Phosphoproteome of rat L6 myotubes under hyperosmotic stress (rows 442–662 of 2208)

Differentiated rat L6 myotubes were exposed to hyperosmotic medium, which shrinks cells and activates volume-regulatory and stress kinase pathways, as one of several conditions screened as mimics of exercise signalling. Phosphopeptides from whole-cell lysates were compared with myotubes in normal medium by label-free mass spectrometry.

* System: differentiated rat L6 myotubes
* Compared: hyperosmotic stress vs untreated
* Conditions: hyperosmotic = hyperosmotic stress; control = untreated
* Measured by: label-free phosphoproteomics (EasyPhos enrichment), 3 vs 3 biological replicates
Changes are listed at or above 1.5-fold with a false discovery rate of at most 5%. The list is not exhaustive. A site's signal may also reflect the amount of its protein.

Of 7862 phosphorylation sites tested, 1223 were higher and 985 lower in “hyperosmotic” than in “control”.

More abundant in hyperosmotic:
Ahnak S2639 [A0A0G2JUA5]: 4.2×, 3/3 agree, q=0.003; Ahnak2 S5233 [F1LUD3]: 4.2×, 2/2 agree, q=0.006; Arhgdia S34 [Q5XI73]: 4.2×, 3/3 agree, q=0.01; Pigb S29 [D3ZYY8]: 4.2×, 3/3 agree, q=0.002; Synm S1073 [G3V9G5]: 4.2×, 3/3 agree, q=0.04; Setd3 T14 [G3V6U9]: 4.2×, 3/3 agree, q=0.002; Gatad2b S338 [Q4V8E1]: 4.2×, 3/3 agree, q=0.001; Dennd2b S478 [D4A9H6]: 4.1×, 3/3 agree, q=0.003.
Rasa3 S827 [Q9QYJ2]: 4.1×, 3/3 agree, q=0.03; Ssh1 S576 [F1LWM1]: 4.1×, 3/3 agree, q=0.005; Xirp1 S745 [D4ABA9]: 4.1×, 3/3 agree, q=0.003; Arhgef6 S640 [Q5XXR3]: 4.1×, 3/3 agree, q=0.004; Plcb3 S535 [Q99JE6]: 4.1×, 3/3 agree, q=0.008; Ppp1r13l S110 [F1LW07]: 4.1×, 3/3 agree, q=0.004; Amot S698 [D4A9Q2]: 4.1×, 3/3 agree, q=0.02; Terf2 S369 [D3ZJF7]: 4.1×, 2/2 agree, q=0.009.
Srgap1 S1032 [F1M287]: 4.1×, 3/3 agree, q=0.003; Ccdc88a S1056 [D3ZYD7]: 4.1×, 3/3 agree, q=0.003; Peg3 S97 [D4AB33]: 4.1×, 3/3 agree, q=0.005; Spag9 S598 [A0A0G2K6E8]: 4×, 2/2 agree, q=0.03; Cops3 S421 [Q68FW9]: 4×, 3/3 agree, q=0.003; Mef2d S180 [O89038]: 4×, 3/3 agree, q=0.002; Hdac5 S484 [F1LM64]: 4×, 3/3 agree, q=0.006; Ttc1 S31 [Q66H09]: 4×, 3/3 agree, q=0.005.
Vcp S3 [P46462]: 4×, 3/3 agree, q=0.002; Lmna S633 [P48679]: 4×, 3/3 agree, q=0.03; Wiz S323 [D3ZQQ2]: 4×, 3/3 agree, q=0.001; Pnn S66 [D3ZAY8]: 4×, 3/3 agree, q=0.002; Wnk1 S165 [Q9JIH7]: 4×, 3/3 agree, q=0.002; Ashwin (Q5RJT0 S193): 4×, 3/3 agree, q=0.02; Clcn7 S47 [P51799]: 4×, 3/3 agree, q=0.003; Edc4 S3 [Q3ZAV8]: 4×, 3/3 agree, q=0.002.
Mef2c S228 [A0A096MJY4]: 4×, 3/3 agree, q=0.001; Bcl9l T903 [D4A0D9]: 4×, 3/3 agree, q=0.01; Macf1 S5009 [D3ZHV2]: 4×, 3/3 agree, q=0.002; Ttc1 S28 [Q66H09]: 4×, 3/3 agree, q=0.004; Trak1 S202 [D4ACC5]: 4×, 2/2 agree, q=0.03; Ivns1abp S294 [A0A0G2QC03]: 3.9×, 3/3 agree, q=0.002; Naca S939 [M0R9L0]: 3.9×, 3/3 agree, q=0.02; Mybbp1a S1306 [O35821]: 3.9×, 3/3 agree, q=0.002.
Mta1 S386 [Q62599]: 3.9×, 3/3 agree, q=0.003; Cdc42ep4 S11 [B1WC33]: 3.9×, 3/3 agree, q=0.001; Arhgap32 S627 [F1MAK3]: 3.9×, 3/3 agree, q=0.005; Cavin1 S302 [P85125]: 3.9×, 3/3 agree, q=0.002; Nup50 S235 [O08587]: 3.9×, 3/3 agree, q=0.02; Marcks S156 [P30009]: 3.8×, 3/3 agree, q=0.004; Marcks S160 [P30009]: 3.8×, 3/3 agree, q=0.004; Slc20a2 S385 [Q63488]: 3.8×, 3/3 agree, q=0.01.
Kansl3 S527 [Q3KR73]: 3.8×, 3/3 agree, q=0.002; Flnc S2625 [D3ZHA0]: 3.8×, 3/3 agree, q=0.005; Sec14l1 S584 [D3ZKG3]: 3.8×, 2/2 agree, q=0.02; Xirp1 S558 [D4ABA9]: 3.8×, 3/3 agree, q=0.003; Btbd8 S727 and/or S730 [D4A0X3]: 3.8×, 2/2 agree, q=0.004; Mybph S428 [O88599]: 3.8×, 3/3 agree, q=0.02; Camkk2 S494 [O88831]: 3.8×, 3/3 agree, q=0.004; Ncoa2 S396 [Q9WUI9]: 3.8×, 3/3 agree, q=0.002.
Myo10 S2054 [D3ZJP6]: 3.8×, 3/3 agree, q=0.002; Rapgef1 S809 [F1M8L9]: 3.8×, 3/3 agree, q=0.004; Cacng4 S226 [Q8VHW9]: 3.7×, 3/3 agree, q=0.009; Mical3 S1152 [D3ZGN7]: 3.7×, 3/3 agree, q=0.02; Akt2 S126 [P47197]: 3.7×, 3/3 agree, q=0.002; Ddx3x S2 [A0A0G2K719]: 3.7×, 3/3 agree, q=0.006; Rsf1 S522 [D3ZGQ8]: 3.7×, 3/3 agree, q=0.02; Plcb3 S1105 [Q99JE6]: 3.7×, 3/3 agree, q=0.002.
Mapk3 T203 and/or Y205 [P21708]: 3.7×, 3/3 agree, q=0.008; Eif3c S907 [B5DFC8]: 3.7×, 3/3 agree, q=0.001; A0A0G2KA88 S960: 3.7×, 2/2 agree, q=0.02; Naca S446 [M0R9L0]: 3.7×, 3/3 agree, q=0.002; Trio S2428 [F1M0Z1]: 3.7×, 3/3 agree, q=0.007; Jun S63 [P17325]: 3.7×, 3/3 agree, q=0.02; Ppfibp2 S386 [G3V9H6]: 3.7×, 3/3 agree, q=0.002; Ppp1r12b T504 [D3ZIC4]: 3.7×, 2/2 agree, q=0.006.
Wiz S438 [D3ZQQ2]: 3.7×, 3/3 agree, q=0.02; Ctdp1 S573 [A0A0G2K0J7]: 3.7×, 3/3 agree, q=0.008; Tbc1d22a S142 [D3Z994]: 3.7×, 3/3 agree, q=0.004; Arhgef12 S337 [D3ZYR0]: 3.7×, 3/3 agree, q=0.002; Eya4 S89 [F1LX86]: 3.6×, 3/3 agree, q=0.002; Tmem230 S23 [Q5BJP5]: 3.6×, 3/3 agree, q=0.002; Pi4k2a S467 [Q99M64]: 3.6×, 3/3 agree, q=0.008; Plec S4388 [P30427]: 3.6×, 3/3 agree, q=0.002.
Cobl S278 [D3ZUI5]: 3.6×, 2/2 agree, q=0.03; Ahnak2 S3209 [F1LUD3]: 3.6×, 2/2 agree, q=0.01; Ahdc1 S1496 and/or T1500 [D4A5R3]: 3.6×, 3/3 agree, q=0.003; Tdrd3 S535 [Q66HC1]: 3.6×, 3/3 agree, q=0.02; Prr14 S348 [D3ZWF4]: 3.6×, 3/3 agree, q=0.002; Ehbp1l1 S1372 [A0A0G2K6R8]: 3.6×, 3/3 agree, q=0.03; Zzef1 S1464 [D3ZG78]: 3.6×, 3/3 agree, q=0.02; Cast S171 [P27321]: 3.6×, 3/3 agree, q=0.01.
Nav1 S1036 [D4A5I4]: 3.5×, 3/3 agree, q=0.003; Lemd3 S141 [F1LWZ8]: 3.5×, 3/3 agree, q=0.002; Sacs S4274 [D4A1D3]: 3.5×, 3/3 agree, q=0.01; Ehbp1 S1032 [F1LVX2]: 3.5×, 3/3 agree, q=0.01; Efs S298 [B1WBZ1]: 3.5×, 3/3 agree, q=0.002; Gps1 S463 [P97834]: 3.5×, 3/3 agree, q=0.01; Map2k3 S3 and/or S7 [B1H230]: 3.5×, 3/3 agree, q=0.002; Bcl6 S331 [B2GUV8]: 3.5×, 3/3 agree, q=0.006.
Tmpo S291 [Q62733]: 3.5×, 3/3 agree, q=0.004; Fxr2 T412 [B1H2A6]: 3.5×, 3/3 agree, q=0.002; Hnrnpa2b1 S236 [A7VJC2]: 3.5×, 3/3 agree, q=0.006; Ahnak2 S1170 [F1LUD3]: 3.5×, 3/3 agree, q=0.002; Tsc22d4 S165 [Q3B8N7]: 3.5×, 3/3 agree, q=0.003; Lmo7 S1037 [A0A0G2K8R3]: 3.5×, 3/3 agree, q=0.004; Mff S131 [Q4KM98]: 3.5×, 3/3 agree, q=0.006; Hnrnpab S260 [Q9QX80]: 3.4×, 3/3 agree, q=0.002.
Ahnak S4992 [A0A0G2JUA5]: 3.4×, 3/3 agree, q=0.009; Dvl2 S618 [D3ZB71]: 3.4×, 3/3 agree, q=0.002; Pabir1 S269 [Q6AYT4]: 3.4×, 3/3 agree, q=0.008; Myl11 S16 [P04466]: 3.4×, 3/3 agree, q=0.01; Gab2 S211 [Q9EQH1]: 3.4×, 3/3 agree, q=0.002; Tagln S181 [P31232]: 3.4×, 3/3 agree, q=0.02.

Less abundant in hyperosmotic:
Gripap1 S665 [Q9JHZ4]: 3.9×, 3/3 agree, q=0.002; Map4k4 S693 [A0A0G2K7W4]: 3.9×, 2/2 agree, q=0.01; Nes T389 [P21263]: 3.9×, 2/2 agree, q=0.02; Unc119 S41 [Q62885]: 3.9×, 2/2 agree, q=0.02; Srrm1 T875 [B2RYB3]: 3.9×, 3/3 agree, q=0.05; Dennd5a T1079 and/or S1085 [G3V7Q0]: 3.9×, 3/3 agree, q=0.008; Srrm1 S389 [B2RYB3]: 3.8×, 3/3 agree, q=0.02; Srrm1 S391 [B2RYB3]: 3.8×, 3/3 agree, q=0.02; Ahnak S5411 [A0A0G2JUA5]: 3.8×, 3/3 agree, q=0.002; Nusap1 S278 [D4AAK2]: 3.8×, 3/3 agree, q=0.003; Ccdc88a S1223 and/or S1227 [D3ZYD7]: 3.8×, 2/2 agree, q=0.02; Incenp S232 [D3ZXY1]: 3.8×, 3/3 agree, q=0.02.
Arpp21 S304 [D3ZQR3]: 3.8×, 3/3 agree, q=0.003; Ctnnd1 S268 [D3ZZZ9]: 3.8×, 3/3 agree, q=0.01; Ttn S262 [D4A8Y1]: 3.7×, 3/3 agree, q=0.05; Kank2 S248 [D3ZD05]: 3.7×, 3/3 agree, q=0.01; Kank2 S246 [D3ZD05]: 3.7×, 3/3 agree, q=0.01; Tnks1bp1 S533 [D3ZF26]: 3.7×, 2/2 agree, q=0.02; Zeb2 S780 [E9PTC3]: 3.7×, 2/2 agree, q=0.04; Peak1 S644 [D4A563]: 3.7×, 3/3 agree, q=0.004; Peak1 S639 [D4A563]: 3.7×, 3/3 agree, q=0.004; Mki67 T1189 [D4A0Y6]: 3.7×, 3/3 agree, q=0.003; Arhgap17 T748 [Q99N37]: 3.7×, 3/3 agree, q=0.02; Ptpn21 S590 [Q62728]: 3.7×, 3/3 agree, q=0.006.
Sltm S909 [A0A0G2K904]: 3.7×, 2/2 agree, q=0.02; Snx11 S192 and/or S194 [D4A3W4]: 3.7×, 2/2 agree, q=0.03; Nherf1 S299 [Q9JJ19]: 3.7×, 3/3 agree, q=0.003; Cobl S330 [D3ZUI5]: 3.7×, 3/3 agree, q=0.004; Srpk3 S356 [A0A0G2KAH6]: 3.7×, 3/3 agree, q=0.01; Ptpn21 S679 [Q62728]: 3.6×, 3/3 agree, q=0.002; Mast2 S1714 [D3ZAR2]: 3.6×, 3/3 agree, q=0.006; Ttn T266 [D4A8Y1]: 3.6×, 3/3 agree, q=0.05; Sipa1l1 S1451 [O35412]: 3.6×, 3/3 agree, q=0.03; Nav3 S1077 [A0A0G2JZB7]: 3.6×, 2/2 agree, q=0.006; A0A0G2K1L8 S165: 3.6×, 3/3 agree, q=0.009; Cbarp S23 and/or S28 [F1MAS1]: 3.6×, 3/3 agree, q=0.02.
Plpp1 T265 [O08564]: 3.6×, 2/2 agree, q=0.01; Git1 S570 [Q9Z272]: 3.6×, 3/3 agree, q=0.01; Map7d1 S552 [A0A8I5ZM56]: 3.6×, 3/3 agree, q=0.003; Washc2 S387 [Q80X08]: 3.6×, 3/3 agree, q=0.006; Foxk2 S239 [D3ZY28]: 3.6×, 3/3 agree, q=0.04; Ralgps2 T354 [A0A0G2JTI5]: 3.6×, 3/3 agree, q=0.007; Git1 S573 [Q9Z272]: 3.6×, 3/3 agree, q=0.002; Srsf7 S187 [D4A720]: 3.6×, 3/3 agree, q=0.03; Srsf7 S167 [D4A720]: 3.6×, 3/3 agree, q=0.03; Nipbl S1603 and/or Y1606 and/or T1609 [A0A0G2K0J4]: 3.6×, 2/2 agree, q=0.003; Stim2 S28 [D4A5X1]: 3.6×, 2/2 agree, q=0.03; Srrm1 S642 [B2RYB3]: 3.5×, 3/3 agree, q=0.006.
Tuba1a/Tuba1c/Tuba3a/… S54 [P68370]: 3.5×, 2/2 agree, q=0.005; Cavin2 S287 [Q66H98]: 3.5×, 3/3 agree, q=0.006; Bin1 T328 [O08839]: 3.5×, 3/3 agree, q=0.002; Srrm1 S877 [B2RYB3]: 3.5×, 3/3 agree, q=0.05; Srrm2 S1801 and/or T1803 [A0A0G2K2M9]: 3.5×, 2/2 agree, q=0.01; Bin1 T308 [O08839]: 3.5×, 3/3 agree, q=0.02; Srrm2 S1813 [A0A0G2K2M9]: 3.5×, 3/3 agree, q=0.009; Cep170 S256 [D3ZET9]: 3.5×, 3/3 agree, q=0.002; Dennd2b T361 [D4A9H6]: 3.4×, 2/2 agree, q=0.006; Larp1 S689 [F1M062]: 3.4×, 3/3 agree, q=0.01; Tra2b S266 [P62997]: 3.4×, 3/3 agree, q=0.02; Baiap2l1 S281 [Q3KR97]: 3.4×, 3/3 agree, q=0.04.
Map7d1 S548 [A0A8I5ZM56]: 3.4×, 3/3 agree, q=0.003; Cavin2 S292 [Q66H98]: 3.4×, 3/3 agree, q=0.006; Ahctf1 S1792 [D3ZZZ0]: 3.4×, 2/2 agree, q=0.006; Pip4p2 S14 [Q4V888]: 3.4×, 3/3 agree, q=0.01; Rictor S1165 [F1M4J0]: 3.4×, 3/3 agree, q=0.002; Ptpn21 S676 [Q62728]: 3.4×, 3/3 agree, q=0.002; Dclk1 S23 [O08875]: 3.4×, 3/3 agree, q=0.003; Atp2b1/Atp2b2 S1137 [P11505]: 3.4×, 2/2 agree, q=0.01; Ctnnd1 S269 [D3ZZZ9]: 3.4×, 3/3 agree, q=0.002; Pi4ka S254 [O08662]: 3.4×, 3/3 agree, q=0.01; Kif1b S1057 [O88658]: 3.4×, 3/3 agree, q=0.01; Kif1b S1054 [O88658]: 3.4×, 3/3 agree, q=0.01.
Frmd4b S916 [F1LZB7]: 3.3×, 3/3 agree, q=0.005; Arhgap32 S720 [F1MAK3]: 3.3×, 3/3 agree, q=0.008; Srrm2 S925 and/or S927 [A0A0G2K2M9]: 3.3×, 3/3 agree, q=0.03; Palm S124 [Q920Q0]: 3.3×, 3/3 agree, q=0.02; Palm S122 [Q920Q0]: 3.3×, 3/3 agree, q=0.02; Fyttd1 S23 [Q7TQ84]: 3.3×, 3/3 agree, q=0.03; Ralgps2 S357 [A0A0G2JTI5]: 3.3×, 2/2 agree, q=0.02; Ptpn21 S374 [Q62728]: 3.3×, 2/2 agree, q=0.008; Srrm2 S1468 and/or T1470 [A0A0G2K2M9]: 3.3×, 2/2 agree, q=0.04; Myo18a T79 [D3ZFD0]: 3.3×, 3/3 agree, q=0.03; Safb S246 [O88453]: 3.3×, 2/2 agree, q=0.01; Map1b S1244 [P15205]: 3.3×, 3/3 agree, q=0.02.
Add3 S680 [Q62847]: 3.3×, 3/3 agree, q=0.03; Ahnak S5306 [A0A0G2JUA5]: 3.3×, 3/3 agree, q=0.03; Kif26b S1735 [D4ADC4]: 3.3×, 2/2 agree, q=0.03; Srrm1 S429 [B2RYB3]: 3.3×, 3/3 agree, q=0.004; Cblb S521 [Q8K4S7]: 3.3×, 3/3 agree, q=0.02; Ccnl1 S356 [Q9R1Q2]: 3.2×, 3/3 agree, q=0.002; Srrm2 S1976 and/or T1978 [A0A0G2K2M9]: 3.2×, 3/3 agree, q=0.01; Ahctf1 S1794 [D3ZZZ0]: 3.2×, 2/2 agree, q=0.006; Kif26b S1692 [D4ADC4]: 3.2×, 3/3 agree, q=0.01; Ehbp1 S412 [F1LVX2]: 3.2×, 3/3 agree, q=0.003; Zc3h18 S527 [Q6TQE1]: 3.2×, 2/2 agree, q=0.01; Adcy9 S688 [M0R5U4]: 3.2×, 3/3 agree, q=0.01.
Zdhhc5 S429 [Q2THW7]: 3.2×, 3/3 agree, q=0.02; Fam120a S505 [D4AB03]: 3.2×, 2/2 agree, q=0.01; Arhgap29 S166 and/or S171 [Q5PQJ5]: 3.2×, 3/3 agree, q=0.01; Srrm1 S743 [B2RYB3]: 3.2×, 3/3 agree, q=0.004; Rbmxrtl/Rbmxl1/Rbmx S88 [P84586]: 3.2×, 3/3 agree, q=0.01; Osbpl5 S749 [A0A0G2JV78]: 3.2×, 3/3 agree, q=0.002; Huwe1 S3194 and/or S3199 [P51593]: 3.2×, 2/2 agree, q=0.04; Adcy9 S691 [M0R5U4]: 3.2×, 3/3 agree, q=0.01; Rbmxrtl/Rbmxl1 S246 [P84586]: 3.1×, 2/2 agree, q=0.02; Srpk1 T453 and/or S455 [E9PTN4]: 3.1×, 3/3 agree, q=0.03; Srrm2 S1211 [A0A0G2K2M9]: 3.1×, 3/3 agree, q=0.002; Mki67 S498 [D4A0Y6]: 3.1×, 3/3 agree, q=0.004.
Tns1 T565 [F1LN42]: 3.1×, 3/3 agree, q=0.008; Phldb1 S49 [Q63312]: 3.1×, 3/3 agree, q=0.002; Arhgap23 S341 [F1M2D4]: 3.1×, 3/3 agree, q=0.002.